## Lmo7, LIM domain only 7 in Mus musculus [E9PYF4]

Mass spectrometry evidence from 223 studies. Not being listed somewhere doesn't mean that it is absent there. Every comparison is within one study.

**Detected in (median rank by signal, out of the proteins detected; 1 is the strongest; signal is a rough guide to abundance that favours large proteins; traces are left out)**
* mesangial cells: no. 63 of 3500 (1 study)
* alveolar type 2 cells: no. 98 of 3700 (1 study)
* glomeruli: no. 190 of 9700 (1 study)
* lung: no. 270 of 6000 (12 studies, middle half 160 to 340)
* type II pneumocytes: no. 150 of 1600 (1 study)
* kidney glomerulus: no. 470 of 8800 (1 study)
* MH22a cells: no. 400 of 6300 (1 study)
* intestinal crypts: no. 340 of 4100 (1 study)
* fibroblasts: no. 540 of 7900 (1 study)
* ileum: no. 490 of 6100 (1 study)
* small intestine: no. 500 of 5200 (1 study)
* glomerulus: no. 530 of 5300 (2 studies, 510 to 550)
* proximal colon: no. 590 of 5900 (1 study)
* distal colon: no. 610 of 6000 (1 study)
* lung tumor-derived cells: no. 350 of 1800 (1 study)
* intestinal epithelial cells: no. 720 of 7300 (1 study)
* colonic mucus: no. 350 of 1500 (1 study)
* iKras PDAC cells: no. 660 of 5100 (1 study)
* AML12 cells: no. 580 of 3900 (2 studies, 480 to 690)
* glomerular endothelial cells: no. 660 of 4000 (1 study)
* heart: no. 710 of 3900 (23 studies, middle half 470 to 1200)
* intestine: no. 910 of 6000 (4 studies, 290 to 1800)
* muscle: no. 720 of 3500 (1 study)
* forebrain: no. 1100 of 7600 (1 study)
* nucleus pulposus: no. 800 of 4300 (1 study)
* large intestine: no. 1100 of 7300 (1 study)
* hepatoma cells: no. 1200 of 8600 (1 study)
* ML-1 cells: no. 1100 of 7000 (1 study)
* right ventricle: no. 940 of 4900 (3 studies, 830 to 1600)
* left ventricle: no. 930 of 4800 (3 studies, 880 to 1600)
* small intestine epithelium: no. 960 of 4900 (1 study)
* MC3T3 cells: no. 310 of 480 (1 study)
* kidney tubules: no. 1100 of 6100 (2 studies, 950 to 1300)
* MIN6 cells: no. 1400 of 8300 (1 study)
* mini-oocytes: no. 1300 of 6000 (1 study)
* pancreatic cancer cells: no. 1500 of 7100 (1 study)
* jejunum: no. 1300 of 5500 (2 studies, 500 to 2100)
* brain endothelial cells: no. 1200 of 4300 (5 studies, 280 to 3600)
* soleus muscle: no. 1300 of 5100 (2 studies, 810 to 1800)
* oocytes: no. 810 of 1800 (4 studies, 430 to 1300)
* stomach: no. 1700 of 7700 (3 studies, 1500 to 2500)
* prefrontal cortex: no. 1500 of 5600 (4 studies, 620 to 3100)
* full-grown oocytes: no. 1300 of 4200 (1 study)
* heart infarct border zone: no. 1100 of 2900 (1 study)
* right atrium: no. 1500 of 5500 (1 study)
* kidney: no. 1700 of 5900 (9 studies, middle half 960 to 2600)
* hepatocytes: no. 1800 of 7100 (2 studies, 1200 to 2400)
* left atrium: no. 1600 of 5500 (1 study)
* skeletal muscle: no. 1400 of 3700 (4 studies, 1300 to 1800)
* lung neutrophils: no. 1400 of 3800 (1 study)
* CT26 cells: no. 1000 of 2100 (1 study)
* embryonic fibroblasts: no. 1900 of 6400 (9 studies, middle half 1200 to 2700)
* C2C12 cells: no. 1800 of 6100 (2 studies, 1700 to 1900)
* cerebral microvessels: no. 1100 of 2300 (1 study)
* bEnd.3 cells: no. 1800 of 5600 (1 study)
* hippocampus: no. 2000 of 6600 (12 studies, middle half 1500 to 2800)
* pancreatic islets: no. 2000 of 5900 (3 studies, 1700 to 2100)
* cerebral cortex: no. 2100 of 6300 (7 studies, 830 to 2600)
* quadriceps muscle: no. 1700 of 4200 (2 studies, 1400 to 2000)
* liver: no. 2100 of 5800 (25 studies, middle half 1700 to 3200)
* gastrocnemius muscle: no. 2000 of 4700 (2 studies, 1800 to 2200)
* TtT/GF cells: no. 1300 of 2000 (1 study)
* kidney medullary cells: no. 1900 of 4200 (1 study)
* brain: no. 2400 of 6000 (15 studies, middle half 1900 to 2700)
* pulmonary artery smooth muscle cells: no. 1400 of 2200 (1 study)
* tibialis anterior muscle: no. 1700 of 3000 (1 study)
* colon: no. 1800 of 3300 (6 studies, 990 to 2400)
* B cells: no. 2900 of 7500 (1 study)
* B16 cells: no. 2500 of 5600 (1 study)
* pancreas: no. 3000 of 7900 (1 study)
* cardiomyocytes: no. 2600 of 5500 (1 study)
* dentate gyrus: no. 2400 of 4700 (1 study)
* subcutaneous white adipose tissue: no. 2800 of 6100 (1 study)
* thalamus: no. 3400 of 8800 (1 study)
* gonadal adipose tissue: no. 3100 of 6400 (1 study)
* pelvis: no. 3000 of 6100 (1 study)
* primary myoblasts: no. 2800 of 5000 (2 studies, 2600 to 3000)
* gastruloids: no. 2900 of 5500 (1 study)
* Hepa 1-6 cells: no. 2700 of 4500 (1 study)
* cerebellum: no. 3100 of 6000 (1 study)
* embryonic stem cells: no. 3100 of 5900 (6 studies, 2500 to 5000)
* cortex: no. 2800 of 4200 (1 study)
* podocytes: no. 3700 of 7400 (1 study)
* thoracic aorta: no. 3900 of 7900 (1 study)
* thymus: no. 3900 of 8000 (1 study)
* hippocampal neurons: no. 3900 of 7300 (2 studies, 3500 to 4200)
* cultured hippocampal neurons: no. 3000 of 4400 (1 study)
* striatum: no. 3300 of 5100 (5 studies, 1100 to 3400)
* CD4+ T cells: no. 4000 of 7100 (1 study)
* somites: no. 4300 of 7800 (1 study)
* spinal cord neural stem cells: no. 3600 of 5400 (1 study)
* cancer-associated fibroblasts: no. 3700 of 5500 (1 study)
* NIH-3T3 cells: no. 4300 of 6800 (1 study)
* posterior presomitic mesoderm: no. 4500 of 7400 (1 study)
* anterior presomitic mesoderm: no. 4700 of 7500 (1 study)
* gonadal white adipocytes: no. 5100 of 7600 (1 study)

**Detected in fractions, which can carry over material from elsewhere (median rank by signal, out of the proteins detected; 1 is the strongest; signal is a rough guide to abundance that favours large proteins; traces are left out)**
* lung, nuclear extract: no. 250 of 7400 (1 study)
* iKras PDAC cells, OOPS organic phase: no. 230 of 2600 (1 study)
* C2C12 cells, nucleus: no. 350 of 5800 (1 study)
* lung, soluble fraction: no. 220 of 1900 (1 study)
* lung, insoluble fraction: no. 220 of 2000 (1 study)
* lung, integral membranes: no. 240 of 2200 (1 study)
* cerebral cortex, synaptoneurosomes: no. 570 of 8600 (1 study)
* heart left ventricle, soluble fraction: no. 450 of 3800 (1 study)
* iKras PDAC cells, RNA-bound proteins (OOPS interface): no. 390 of 2200 (1 study)
* intestinal organoids, mitochondria: no. 530 of 2700 (1 study)
* 9091 pancreatic cancer cells, culture medium: no. 560 of 2700 (1 study)
* epiblast stem cells, chromatin: no. 910 of 4000 (1 study)
* kidney, nuclear extract: no. 1400 of 7200 (1 study)

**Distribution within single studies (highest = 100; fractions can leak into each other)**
* mesangial cells 100, glomerular endothelial cells 7, podocytes 1
* kidney 100, brain 45, liver 40
* hippocampus 100, cerebral cortex 90, cerebellum 39
* kidney 100, brain 59, liver 48
* lung 100, heart 49, small intestine 47, kidney 30, down to bone marrow 3
* frontal cortex 100, hippocampus 79, olfactory bulb 68, striatum 63, down to cerebellum 30

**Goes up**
* secreted proteins in concentrated culture supernatant of mouse 9091 pancreatic cancer cells; trametinib plus nintedanib (7 days) vs untreated: 2.2x (n=3)
* B cells purified from lymph nodes of adult C57BL/6 mice; anti-CD40 + IL-4 (40 h) vs naive: quantified only in CD40 + IL-4 (n=3)
* single pre-implantation mouse embryos; L-carnitine vs none, both under mTOR inhibitor for 2 days: 1.9x (n=5)
* cultured Kras-driven mouse cancer cells (PMXS vector control line); interferon gamma vs untreated: 1.4x (n=3)
* mouse embryonic stem cells (E14TG2a) differentiated towards epiblast-like cells; 24 h of epiblast-like cell induction vs untreated: 3.5x (n=4)
* mouse E14Tg2a embryonic stem cells; 2iL to serum/LIF for 1 day vs 2iL: 3.7x (n=3)
* mouse E14Tg2a embryonic stem cells; 2iL to serum/LIF for 7 days vs 2iL: 1.6x (n=3)
* mouse EPP2 pancreatic cancer cells with doxycycline-induced Cas9; Ctu1 knockout vs control, both with 50 nM rapamycin: 1.7x (n=5)
* mouse EPP2 pancreatic cancer cells with doxycycline-induced Cas9; Elp3 knockout vs control, both with 50 nM rapamycin: 1.7x (n=5)
* mouse EPP2 pancreatic cancer cells with doxycycline-induced Cas9; 50 nM rapamycin (40 h) vs DMSO in Ctu1 knockout cells: 1.5x (n=5)
* kidney of C57BL/6J mice; 4 weeks vs 1 week of age: 1.7x (n=10)
* livers of adult female mice after 24 h fasting; hepatocyte Tsc1 knockout with RagA GTP vs wild type: 1.3x (n=4)
* SILAC heavy-labelled mouse MIN6 insulinoma cells; lean-mouse adipocyte EVs (ultracentrifugation) vs vehicle: 2.2x (n=4)
* oocytes isolated from mouse ovaries; postnatal day 5 vs day 2: 2.6x (n=6)
* primary myoblasts isolated from mouse gastrocnemius muscle and expanded in culture; ERK inhibitor (24 h) vs DMSO: 7.5x (n=3)
* back skin of mice; old vs young: 1.4x (n=4)
* triceps muscle of mice; exercise training vs sedentary: 1.5x (n=5)

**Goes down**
* single pre-implantation mouse embryos; mTOR inhibitor (5 days) vs normal E4.5: 2.1x (n=4)
* primary cortical neurons cultured from E16.5 C57BL/6 mouse embryos; NMDA-induced chemical LTD vs untreated: 1.3x (n=4)
* mouse embryonic fibroblasts and early iPSC colonies during reprogramming with Yamanaka factors; day 3 vs day 0 of reprogramming, wild-type: 5.4x (n=3)
* mouse embryonic fibroblasts and early iPSC colonies during reprogramming with Yamanaka factors; day 3 vs day 0 of reprogramming, CYLD-deficient: 4.5x (n=3)
* mouse embryonic stem cells (E14TG2a) differentiated towards epiblast-like cells; 72 h of epiblast-like cell induction vs untreated: 3x (n=4)
* mouse E14Tg2a embryonic stem cells; CHIR99021 only (PD0325901 withdrawn) for 3 days vs 2iL: quantified only in 2iL control (n=3)
* female 1.8 XX mouse embryonic stem cells; XO vs XX wild type: 1.8x (n=6)
* female 1.8 XX mouse embryonic stem cells; Klhl13 and Dusp9 heterozygous deletion vs XX wild type: 1.9x (n=6)
* mouse embryonic stem cell-derived gastruloids; 96 h vs 0 h: 6.5x (n=3)
* mouse embryonic stem cell-derived gastruloids; 120 h vs 0 h: quantified only in 0 h (n=3)
* mouse embryonic stem cell-derived gastruloids; 48 h vs 0 h: 3.2x (n=3)
* mouse embryonic stem cell-derived gastruloids; 72 h vs 0 h: 3x (n=3)
* NP-40 soluble fraction of left ventricles of 14-17 week old mice; Rbm20 R636Q knock-in vs wild type: 1.3x (n=6)
* NP-40 soluble fraction of left ventricles of 14-17 week old mice; Rbm20 knockout vs wild type: 1.7x (n=4)
* RNA-crosslinked protein interface fraction (OOPS) of mouse iKras pancreatic ductal adenocarcinoma cells; Kras G12D induction (doxycycline 24 h) vs uninduced: 1.9x (n=6)
* Slc33a1 knockout KPK mouse lung cancer cells; Slc33a1 knockout with empty vector vs Slc33a1 cDNA add-back: 1.4x (n=3)
* lung tissue of mice; bleomycin vs saline, in Vcan heterozygous mice: 1.9x (n=3)
* mouse MH22a hepatoma cells; tirapazamine-resistant subline (kept in 5 µM tirapazamine) vs parental line: 1.4x (n=3)
* oocytes isolated from mouse ovaries; postnatal day 15 vs day 10: 1.5x (n=6)
* tibialis anterior skeletal muscle of adult mice; p300/CBP double knockout (day 3) vs wild type: 1.3x (n=3)

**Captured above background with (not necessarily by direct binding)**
* streptavidin pull-downs of biotinylated proteins from mouse im-PSC-C2 pancreatic fibroblasts; BirA*-PDLIM5 proximity labelling vs BirA* control: quantified only in PDLIM5 bait (n=3)
* streptavidin pull-downs of biotinylated proteins from mouse im-PSC-C2 pancreatic fibroblasts; BirA*-palladin proximity labelling vs BirA* control: quantified only in Palladin bait (n=3)
* streptavidin pull-downs of biotinylated proteins from mouse im-PSC-C2 pancreatic fibroblasts; BirA*-ponsin proximity labelling vs BirA* alone: quantified only in Ponsin bait (n=3)
* streptavidin pull-downs of biotinylated proteins from mouse im-PSC-C2 pancreatic fibroblasts; BirA*-TRIP6 proximity labelling vs BirA* alone: quantified only in TRIP6 bait (n=3)
* streptavidin pull-downs of biotinylated proteins from mouse im-PSC-C2 pancreatic fibroblasts; BirA*-zyxin proximity labelling vs BirA* control: quantified only in Zyxin bait (n=3)
* chromatin immunoprecipitates from formaldehyde-crosslinked lung of C57BL/6N mice; BMAL1 pull-down vs IgG control, ZT4: 3.5x (n=3)
* chromatin immunoprecipitates from formaldehyde-crosslinked lung of C57BL/6N mice; BMAL1 pull-down vs IgG control, ZT7: 2.4x (n=3)
* streptavidin pull-downs from somatosensory cortex of Sim1-Cre mice (layer 5 PT neurons); PSD-targeted TurboID vs no TurboID: 2.4x (n=2)
* streptavidin pull-downs of nuclear fractions from mouse squamous cell carcinoma cells expressing FAK; Hic-5-BirA* pull-down vs BirA* empty vector pull-down: 12x (n=3)

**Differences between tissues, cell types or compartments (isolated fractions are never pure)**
* Mus musculus; isolated brain endothelial cells vs full brain tissue: 11x higher (n=4)
* Mus musculus; cerebellum vs frontal cortex: 3.4x lower (n=8)
* Mus musculus; kidney vs brain: 2.2x higher (n=2)
* Mus musculus; kidney vs brain: 1.7x higher (n=2)
* Mus musculus nuclear extract; kidney vs liver, ZT4: 2.4x higher (n=3)
* Mus musculus nuclear extract; kidney vs liver, ZT7: 2.2x higher (n=3)
* Mus musculus nuclear extract; kidney vs liver, ZT10: 2.2x higher (n=3)
* Mus musculus nuclear extract; lung vs liver, ZT7: 13x higher (n=3)
* Mus musculus nuclear extract; lung vs liver, ZT10: 25x higher (n=3)
* Mus musculus; mesangial cells vs endothelial cells: 13x higher (n=5)
* Mus musculus; podocytes vs endothelial cells: 10x lower (n=5)

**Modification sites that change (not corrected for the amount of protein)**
* S1020 phosphorylation (E9PYF4): mouse 3T3-L1 adipocytes differentiated in culture; dexamethasone vs untreated, both insulin-stimulated: 1.7x higher (n=4)
* S1020 phosphorylation (E9PYF4): mouse 3T3-L1 adipocytes differentiated in culture; dexamethasone vs untreated, both unstimulated: 1.6x higher (n=4)
* S1020 phosphorylation (E9PYF4): mouse embryonic stem cells (E14TG2a) differentiated towards epiblast-like cells; 72 h of epiblast-like cell induction vs untreated: 4x lower (n=4)
* S1028 phosphorylation (E9PYF4): ULK1/ULK2 double knockout mouse embryonic fibroblasts; human ULK1 re-expression vs vector control, both starved in HBSS: 2x higher (n=5)
* S1191 phosphorylation (E9PYF4): ULK1/ULK2 double knockout mouse embryonic fibroblasts; HBSS starvation (1 h) vs fed DMEM, in ULK1-re-expressing cells: 2.9x lower (n=5)
* S1303 phosphorylation (E9PYF4): mouse 3T3-L1 adipocytes differentiated in culture; dexamethasone vs untreated, both insulin-stimulated: 2.9x higher (n=4)
* S1303 phosphorylation (E9PYF4): mouse 3T3-L1 adipocytes differentiated in culture; dexamethasone vs untreated, both unstimulated: 3.1x higher (n=4)
* S1446 phosphorylation (E9PYF4): mouse 3T3-L1 adipocytes differentiated in culture; dexamethasone vs untreated, both insulin-stimulated: 2.9x higher (n=4)
* S1446 phosphorylation (E9PYF4): mouse 3T3-L1 adipocytes differentiated in culture; dexamethasone vs untreated, both unstimulated: 2.8x higher (n=4)
* S1446 phosphorylation (E9PYF4): cultured hippocampal neurons from mouse embryos (DIV21); high KCl (56 mM, 5 min) vs low KCl (5.6 mM, 5 min): 1.7x lower (n=4)
* S1502 phosphorylation (E9PYF4): muscle bundles of mice; compound 258 (30 min) vs vehicle (30 min): 4.7x higher (n=5)
* S1516 phosphorylation (E9PYF4): muscle bundles of mice; compound 258 (30 min) vs vehicle (30 min): 2.5x higher (n=5)
* S1533 phosphorylation (E9PYF4): cultured hippocampal neurons from mouse embryos (DIV21); high KCl (56 mM, 5 min) vs low KCl (5.6 mM, 5 min): 1.4x lower (n=4)
* S1602 phosphorylation (E9PYF4): cultured hippocampal neurons from mouse embryos (DIV21); high KCl (56 mM, 5 min) vs low KCl (5.6 mM, 5 min): 2.9x lower (n=4)
* S1604 phosphorylation (E9PYF4): Erk1-knockout, Erk2-null mouse embryonic stem cells expressing analogue-sensitive Erk2 Q103A and inducible cRAF-ErT2; 4OHT induction of cRAF-ErT2 (2 h) vs non-induced, both with DMSO: 2x lower (n=3)
* S1604 phosphorylation (E9PYF4): cultured hippocampal neurons from mouse embryos (DIV21); high KCl (56 mM, 5 min) vs low KCl (5.6 mM, 5 min): 2.4x lower (n=4)
* S1609 phosphorylation (E9PYF4): mouse 3T3-L1 adipocytes differentiated in culture; dexamethasone vs untreated, both insulin-stimulated: 2.5x higher (n=4)
* S1609 phosphorylation (E9PYF4): mouse 3T3-L1 adipocytes differentiated in culture; dexamethasone vs untreated, both unstimulated: 5x higher (n=4)
* S194 phosphorylation (E9PYF4): mouse 3T3-L1 adipocytes differentiated in culture; dexamethasone vs untreated, both insulin-stimulated: 3.5x higher (n=4)
* S194 phosphorylation (E9PYF4): mouse 3T3-L1 adipocytes differentiated in culture; dexamethasone vs untreated, both unstimulated: 3.2x higher (n=4)
* S194 phosphorylation (E9PYF4): mouse embryonic stem cells (E14TG2a) differentiated towards epiblast-like cells; 72 h of epiblast-like cell induction vs untreated: 3x lower (n=4)
* S203 phosphorylation (E9PYF4): mouse 3T3-L1 adipocytes differentiated in culture; dexamethasone vs untreated, both insulin-stimulated: 4.7x higher (n=4)
* S205 phosphorylation (UID24057): mouse IB10 embryonic stem cells; 0.1 Gy X-rays vs unirradiated, 24 h after irradiation: 2.6x higher (n=6)
* S453 phosphorylation (B7ZN52): quiescent primary lung fibroblasts from mice, grown to confluence in culture; 32 °C vs 37 °C, both in 350 mOsm/l medium: 1.6x higher (n=2)
* S486 phosphorylation (E9PYF4): hippocampus of adult male C57BL/6N mice; pilocarpine-induced status epilepticus vs mock treatment, both 4 h after, diazepam given to both: 1.3x higher (n=4)
* S488 phosphorylation (E9PYF4): hippocampus of adult male C57BL/6N mice; pilocarpine-induced status epilepticus vs mock treatment, both 4 h after, diazepam given to both: 1.3x higher (n=4)
* S64 phosphorylation (E9PYF4): ULK1/ULK2 double knockout mouse embryonic fibroblasts; HBSS starvation (1 h) vs fed DMEM, in ULK1-re-expressing cells: 2.3x lower (n=5)
* S652 phosphorylation (E9PYF4): mouse 3T3-L1 adipocytes differentiated in culture; dexamethasone vs untreated, both insulin-stimulated: 3.4x higher (n=4)
* S652 phosphorylation (E9PYF4): mouse 3T3-L1 adipocytes differentiated in culture; dexamethasone vs untreated, both unstimulated: 3.2x higher (n=4)
* S654 phosphorylation (E9PYF4): mouse 3T3-L1 adipocytes differentiated in culture; dexamethasone vs untreated, both insulin-stimulated: 4x higher (n=4)
* S654 phosphorylation (E9PYF4): ULK1/ULK2 double knockout mouse embryonic fibroblasts; HBSS starvation (1 h) vs fed DMEM, in ULK1-re-expressing cells: 2.6x lower (n=5)
* S699 phosphorylation (E9PYF4): mouse 3T3-L1 adipocytes differentiated in culture; dexamethasone vs untreated, both insulin-stimulated: 4.5x higher (n=4)
* S699 phosphorylation (E9PYF4): mouse 3T3-L1 adipocytes differentiated in culture; dexamethasone vs untreated, both unstimulated: 3.4x higher (n=4)
* S699 phosphorylation (E9PYF4): muscle bundles of mice; compound 258 (2 h) vs vehicle (2 h): 3.2x higher (n=5)
* S699 phosphorylation (E9PYF4): muscle bundles of mice; compound 258 (30 min) vs vehicle (30 min): 4.1x higher (n=5)
* S813 phosphorylation (E9PYF4): ULK1/ULK2 double knockout mouse embryonic fibroblasts; human ULK1 re-expression vs vector control, both starved in HBSS: 1.6x lower (n=5)
* S982 phosphorylation (E9PYF4): mouse 3T3-L1 adipocytes differentiated in culture; insulin (100 nM, 10 min) vs no insulin, in control cells: 2.3x higher (n=6)
* S982 phosphorylation (E9PYF4): mouse 3T3-L1 adipocytes differentiated in culture; chronic insulin vs untreated, both insulin-stimulated: 3.3x lower (n=4)
* S982 phosphorylation (E9PYF4): mouse 3T3-L1 adipocytes differentiated in culture; dexamethasone vs untreated, both insulin-stimulated: 1.6x higher (n=4)
* S982 phosphorylation (E9PYF4): mouse 3T3-L1 adipocytes differentiated in culture; antimycin A vs untreated, both insulin-stimulated: 4.3x lower (n=4)
* S982 phosphorylation (E9PYF4): ULK1/ULK2 double knockout mouse embryonic fibroblasts; HBSS starvation (1 h) vs fed DMEM, in ULK1-re-expressing cells: 1.8x lower (n=5)
* T1448 phosphorylation (E9PYF4): mouse 3T3-L1 adipocytes differentiated in culture; dexamethasone vs untreated, both insulin-stimulated: 4.2x higher (n=4)
* T927 phosphorylation (E9PYF4): cultured hippocampal neurons from mouse embryos (DIV21); high KCl (56 mM, 5 min) vs low KCl (5.6 mM, 5 min): 1.4x lower (n=4)